**hypA Hydrogenase maturation factor HypA in Helicobacter pylori**

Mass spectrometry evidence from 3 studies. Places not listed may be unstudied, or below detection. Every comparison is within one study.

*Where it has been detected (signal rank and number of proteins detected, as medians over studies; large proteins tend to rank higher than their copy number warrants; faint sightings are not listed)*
• cultured cells  no. 640 of 1100 (3 studies, 590 to 850)

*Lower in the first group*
• trypsin shaving vs no trypsin, 10 min, unfixed cells [shaving supernatant of live Helicobacter pylori strain J99 cells]: 1.8-fold (n=4)
• trypsin shaving vs no trypsin, 20 min, unfixed cells [shaving supernatant of live Helicobacter pylori strain J99 cells]: 1.9-fold (n=4)
• trypsin shaving vs no trypsin, 30 min, unfixed cells [shaving supernatant of live Helicobacter pylori strain J99 cells]: 2.5-fold (n=4)
• trypsin shaving vs no trypsin, 10 min, PFA-fixed cells [shaving supernatant of live Helicobacter pylori strain J99 cells]: 2.1-fold (n=4)
• trypsin shaving vs no trypsin, 30 min, PFA-fixed cells [shaving supernatant of live Helicobacter pylori strain J99 cells]: 2.4-fold (n=4)